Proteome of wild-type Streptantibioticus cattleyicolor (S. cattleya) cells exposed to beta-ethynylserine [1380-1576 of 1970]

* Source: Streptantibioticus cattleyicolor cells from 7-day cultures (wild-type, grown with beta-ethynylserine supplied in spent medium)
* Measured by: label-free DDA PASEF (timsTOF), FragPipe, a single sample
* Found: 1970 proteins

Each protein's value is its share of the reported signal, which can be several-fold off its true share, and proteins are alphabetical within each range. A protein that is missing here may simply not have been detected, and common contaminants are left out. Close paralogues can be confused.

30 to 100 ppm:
aroQ (3-dehydroquinate dehydratase); dut (Deoxyuridine 5'-triphosphate nucleotidohydrolase); gcvP (Glycine dehydrogenase (decarboxylating)); guaA (GMP synthase [glutamine-hydrolyzing]); hemC (Porphobilinogen deaminase); hisG (ATP phosphoribosyltransferase); hutI (Imidazolonepropionase); map (Methionine aminopeptidase); pfkA (ATP-dependent 6-phosphofructokinase); ppk (Polyphosphate kinase); prfA (Peptide chain release factor 1); pxpA (5-oxoprolinase subunit A); rbfA (Ribosome-binding factor A); rnc (Ribonuclease 3); SCATT_00680 (Amino acid/polyamine transporter); SCATT_01060 (Thiamine pyrophosphate protein domain protein TPP-binding protein); SCATT_02520 (Secreted protein).
SCATT_02530 (SRPBCC family protein); SCATT_03210 (Peptidase S8 and S53); SCATT_03920 (Methyltransferase domain-containing protein); SCATT_04750 (Geranylgeranyl diphosphate synthase); SCATT_05440 (Thiopeptide-type bacteriocin biosynthesis domain-containing protein); SCATT_06000 (Uncharacterized protein); SCATT_07100 (Glutamate--cysteine ligase); SCATT_07200 (FHA domain-containing protein); SCATT_07270 (Phosphoenolpyruvate-protein phosphotransferase); SCATT_07920 (Regulatory protein); SCATT_08000 (Hydrogenase); SCATT_08500 (Uncharacterized protein); SCATT_08600 (LUD domain-containing protein); SCATT_08920 (Gluconate transporter); SCATT_09050 (5'-deoxynucleotidase); SCATT_09840 (Tetratricopeptide TPR_4); SCATT_10300 (Enoyl-CoA hydratase/isomerase).
SCATT_10490 (Metal binding protein); SCATT_10550 (ABC transporter permease); SCATT_11350 (Two-component system response regulator); SCATT_11670 (RidA family protein); SCATT_11930 (Cell wall synthesis protein Wag31); SCATT_11970 (Pyridoxal phosphate homeostasis protein); SCATT_12170 (Putative SAM-dependent methyltransferase); SCATT_12490 (1-acylglycerol-3-phosphate O-acyltransferase); SCATT_12590 (Acyl-CoA synthetase); SCATT_12970 (Adenosylcobinamide kinase); SCATT_13060 (DUF4240 domain-containing protein); SCATT_13530 (NADPH-dependent F420 reductase); SCATT_14040 (Major facilitator superfamily permease); SCATT_15770 (Isoprenyl transferase); SCATT_16100 (Alcohol dehydrogenase GroES domain protein); SCATT_17130 (non-specific serine/threonine protein kinase); SCATT_17830 (TQXA domain-containing protein).
SCATT_17980 (Transferase); SCATT_18300 (3-oxoacyl-[acyl-carrier protein] reductase); SCATT_18370 (LacI family transcriptional regulator); SCATT_18380 (Xylose isomerase-like TIM barrel domain-containing protein); SCATT_18510 (Hydroxymethylglutaryl-CoA lyase); SCATT_18540 (Glutamine--fructose-6-phosphate aminotransferase [isomerizing]); SCATT_19220 (10 kDa chaperonin); SCATT_20090 (Integral membrane protein); SCATT_20280 (TIGR03089 family protein); SCATT_21090 (Knr4/Smi1-like domain-containing protein); SCATT_21270 (Na+/galactose cotransporter); SCATT_21640 (HTH tetR-type domain-containing protein); SCATT_21700 (CchlP); SCATT_21990 (Putative membrane protein); SCATT_23510 (Putative oxidoreductase); SCATT_23710 (Zinc-finger domain-containing protein); SCATT_24420 (Sugar kinase).
SCATT_24660 (Putative guanyltransferase); SCATT_25330 (Ferric nitrobindin-like protein); SCATT_25810 (ATP/GTP-binding protein); SCATT_25820 (Type VI secretion protein); SCATT_26210 (Secreted protein); SCATT_26360 (Hypoxanthine phosphoribosyltransferase); SCATT_26860 (Putative O-methyltransferase); SCATT_28050 (Protein-L-isoaspartate O-methyltransferase); SCATT_28790 (peptidoglycan glycosyltransferase); SCATT_29260 (SAM-dependent methyltransferase); SCATT_29350 (Aspartokinase); SCATT_30250 (Putative acyl-CoA dehydrogenase); SCATT_30320 (LURP-one-related family protein); SCATT_31180 (Partitioning or sporulation protein); SCATT_31210 (N-acetyltransferase domain-containing protein); SCATT_31660 (Putative NUDIX hydrolase); SCATT_31680 (Cystathionine gamma-lyase).
SCATT_32000 (ABC transporter ATP-binding protein); SCATT_32140 (Regulatory protein); SCATT_32820 (Modular polyketide synthase); SCATT_33130 (Carbon monoxide dehydrogenase subunit G); SCATT_33210 (ABC transporter membrane-spanning protein); SCATT_33220 (ABC transporter ATP-binding protein); SCATT_33420 (TIGR03083 family protein); SCATT_33670 (DUF3761 domain-containing protein); SCATT_33800 (Regulatory protein); SCATT_33860 (Sporulation associated protein); SCATT_33990 (Acetoin utilization protein AcuC); SCATT_34130 (uroporphyrinogen-III C-methyltransferase); SCATT_35090 (Inner membrane component domain-containing protein); SCATT_35460 (Adenosine deaminase); SCATT_35790 (NlmB); SCATT_36460 (Aminotransferase class V domain-containing protein); SCATT_36600 (non-specific serine/threonine protein kinase).
SCATT_36760 (Two-component system DNA-binding response regulator); SCATT_37730 (Cytidine deaminase); SCATT_37860 (Putative two-component system response regulator); SCATT_38070 (Nucleoside triphosphate pyrophosphatase); SCATT_38090 (Putative acyl-CoA carboxylase beta subunit); SCATT_38110 (Adenylate cyclase); SCATT_38740 (OmpA-like domain-containing protein); SCATT_38750 (Secreted protein); SCATT_38900 (Integral membrane protein); SCATT_39370 (YbeC); SCATT_39710 (ABC-2 type transporter); SCATT_39840 (Secreted protein); SCATT_39870 (DUF3117 domain-containing protein); SCATT_40470 (Nudix hydrolase domain-containing protein); SCATT_40860 (Putative phosphosugar isomerase); SCATT_41330 (Aminobenzoate oxygenase); SCATT_41480 (Putative regulatory protein).
SCATT_41720 (L-threonylcarbamoyladenylate synthase); SCATT_41850 (Secreted/membrane protein); SCATT_43800 (Acyltransferase); SCATT_43990 (HTH hxlR-type domain-containing protein); SCATT_44600 (Transcriptional regulator, TrmB); SCATT_45930 (DNA topoisomerase (ATP-hydrolyzing)); SCATT_46040 (DNA topoisomerase (ATP-hydrolyzing)); SCATT_46240 (Two-component regulator CutR); SCATT_46300 (Acyl-coenzyme A thioesterase THEM4); SCATT_46440 (Amino acid permease); SCATT_46470 (Uncharacterized protein); SCATT_46650 (ABC transporter permease protein); SCATT_46740 (Putative integral membrane protein); SCATT_47510 (Dehydrogenase); SCATT_47800 (IclR-family transcriptional regulator); SCATT_47880 (Dehydrogenase); SCATT_47900 (IolE protein).
SCATT_48350 (Transcriptional regulator, MarR family); SCATT_49130 (TetR-family transcriptional regulator); SCATT_49280 (Nucleotide sugar-1-phosphate transferase); SCATT_49540 (Monooxygenase); SCATT_49740 (UspA domain-containing protein); SCATT_50050 (von Willebrand factor type A); SCATT_50200 (Cytochrome P450); SCATT_50340 (Uncharacterized protein); SCATT_50560 (Putative methyltransferase); SCATT_50610 (Uncharacterized protein); SCATT_51510 (Putative ABC-type dipeptide/oligopeptide transport systems, permease component); SCATT_52160 (Polyketide cyclase/dehydrase); SCATT_52880 (Uncharacterized protein); SCATT_53100 (Peptidyl-prolyl cis-trans isomerase); SCATT_54020 (Ankyrin-like protein); SCATT_54200 (Mutase); SCATT_54690 (Chloramphenicol phosphotransferase).
SCATT_54840 (4-carboxymuconolactone decarboxylase domain containing protein); SCATT_55250 (Type-5 uracil-DNA glycosylase); SCATT_56420 (Oxidoreductase); SCATT_56910 (Penicillin binding protein PbpA); SCATT_57370 (Secreted protein); SCATT_p00970 (GCN5-related N-acetyltransferase); SCATT_p01210 (Deaminase-reductase domain-containing protein); SCATT_p01940 (Putative fatty acid-CoA ligase); SCATT_p04290 (ABC transporter ATP-binding protein); SCATT_p04320 (Putative long-chain-fatty-acid--CoA ligase protein); SCATT_p04670 (Transcriptional regulator, SARP family); SCATT_p05430 (Glycoside-hydrolase family GH114 TIM-barrel domain-containing protein); SCATT_p05660 (Dioxygenase); SCATT_p05760 (Sugar ABC transporter, periplasmic sugar-binding protein); SCATT_p07180 (Binding-protein-dependent transport systems inner membrane component); SCATT_p07370 (Transcriptional regulator); SCATT_p07880 (Conventional protein tyrosine phosphatase).
SCATT_p08020 (ParB-like partition protein); SCATT_p09070 (Transcriptional regulator ClaR-like protein); SCATT_p09470 (Acetyltransferase, GNAT family); SCATT_p09740 (Uncharacterized protein); SCATT_p10150 (Aldo/keto reductase); SCATT_p10340 (Alpha/beta hydrolase fold protein); SCATT_p10570 (Uncharacterized protein); SCATT_p11090 (Putative type II thioesterase); SCATT_p11630 (Uncharacterized protein); SCATT_p11960 (TetR-family transcriptional repressor); SCATT_p11970 (Isomerase); SCATT_p12030 (Metallopeptidase); SCATT_p12040 (Thermolysin); SCATT_p12170 (S-adenosyl-L-methionine-dependent methyltransferase); SCATT_p12660 (histidine kinase); SCATT_p13160 (Hydrogen peroxide sensitive repressor); SCATT_p13390 (UspA domain protein).
SCATT_p13580 (LysM domain-containing protein); SCATT_p13880 (Putative esterase); SCATT_p14510 (Uncharacterized protein); SCATT_p16690 ((5-formylfuran-3-yl)methyl phosphate synthase); SCATT_p16700 (Aryl-alcohol dehydrogenase); smc (Chromosome partition protein Smc); smpB (SsrA-binding protein); sti (Probable subtilase-type protease inhibitor); trpS (Tryptophan--tRNA ligase); truA (tRNA pseudouridine synthase A).